# cd63, Tetraspanin, Xenopus tropicalis

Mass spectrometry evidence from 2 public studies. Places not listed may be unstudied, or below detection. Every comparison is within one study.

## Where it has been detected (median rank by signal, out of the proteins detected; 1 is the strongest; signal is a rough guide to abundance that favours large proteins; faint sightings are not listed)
• back skin: rank 440 of 2100 (1 study)
• toe tip: rank 840 of 2300 (1 study)
• embryo: rank 780 of 1900 (1 study)
• toe tip with claw: rank 900 of 2100 (1 study)

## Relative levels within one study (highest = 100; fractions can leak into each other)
• back skin 100, toe tip 28, toe tip with claw 26

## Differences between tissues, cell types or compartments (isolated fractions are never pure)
• Xenopus tropicalis; clawless outer toe tips vs back skin: 3.2× lower (n=3)
• Xenopus tropicalis; clawed inner toe tips vs back skin: 3.7× lower (n=3)